# Polar metabolites in mouse serum 24 hours after cecal ligation and puncture (positive-ion LC-MS)

Cecal ligation and puncture (CLP) creates polymicrobial peritonitis by tying off part of the cecum and piercing it so that gut contents leak into the abdomen, a standard mouse model of sepsis. The mice received saline and a single dose of the antibiotic imipenem/cilastatin, were gavaged with drinking water at 6 and 18 hours, and serum collected at 24 hours was profiled by untargeted positive-mode LC-MS.

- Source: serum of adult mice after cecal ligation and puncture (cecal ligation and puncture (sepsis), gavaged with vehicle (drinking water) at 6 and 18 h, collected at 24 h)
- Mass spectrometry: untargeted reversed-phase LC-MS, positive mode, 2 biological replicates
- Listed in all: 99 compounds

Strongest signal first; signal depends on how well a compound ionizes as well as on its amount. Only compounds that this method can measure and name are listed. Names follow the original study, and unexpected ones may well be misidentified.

- Choline
- Betaine
- Creatine
- CAR 2:0
- Carnitine
- Histidine
- Proline
- Creatinine
- 3-Methylhistidine
- Taurine
- Leucine
- Valine
- Corticosterone
- Urocanic acid
- Nicotinamide
- Tryptophan
- Pantothenic acid
- Isoleucine
- Tyrosine
- Serotonin
- N1-Methyl-2-pyridone-5-carboxamide
- Pyroglutamic acid
- Alanine
- Trigonelline
- Allantoin
- Galactosamine
- Methionine
- N-Acetylglucosamine
- Adenosine
- Threonine
- 4-Amino-3-hydroxybenzoic acid
- Inosine
- Daidzein
- N3,N4-Dimethylarginine
- CAR 3:0
- N-Acetylhistidine
- N-Acetylglutamine
- N6,N6,N6-Trimethyllysine
- Thiamine
- CAR 4:0
- Lysine
- Indole-3-carboxaldehyde
- Indole-3-lactic acid
- 1-Methylhydantoin
- Cytidine
- Glutamic acid
- N-Acetylneuraminic acid
- 2-Methylbutyrylcarnitine
- Prolylleucine
- 3-Ureidopropionic acid
- Serine
- 7-Methylguanine
- Xanthosine
- N-Acetylornithine
- 4-Indolecarbaldehyde
- N-Acetylglycine
- 5-Aminolevulinic acid
- Indole-3-acetic acid
- Nicotinic acid
- Deoxycorticosterone
- N-Acetyltryptophan
- delta-Valerolactam
- 2-Aminoadipic acid
- Methionine sulfoxide
- Homocarnosine
- Glycine
- 5-Hydroxyindoleacetic acid
- Pipecolic acid
- 4-Pyridoxic acid
- 1-Methyladenine
- Phosphocholine
- Trimethylamine N-oxide
- 4-Guanidinobutyric acid
- Isovalerylglycine
- N-Acetylarginine
- Kynurenine
- N-Acetylalanine
- Picolinic acid
- N2-Acetyllysine
- N-Acetylglutamic acid
- N8-Acetylspermidine
- Methyl indole-3-acetate
- Vanillyl alcohol
- Guanosine
- Nicotinamide N-oxide
- Dihydrothymine
- 4,8-Dihydroxyquinoline-2-carboxylic acid
- N-Acetyltyrosine
- Homocitrulline
- 3-Hydroxyhippuric acid
- Deoxycytidine
- N-Acetylhistamine
- Kynurenic acid or Indole-3-glyoxylic acid
- CAR 8:0
- O-Acetylserine
- N-Acetylproline
- N-Acetylphenylalanine
- Hippuric acid
- 3'-AMP

Ketamine, norketamine and xylazine, typical anaesthetics given before blood collection, dominate the signal. Among endogenous compounds choline, betaine, creatine, acetylcarnitine and carnitine rank highest.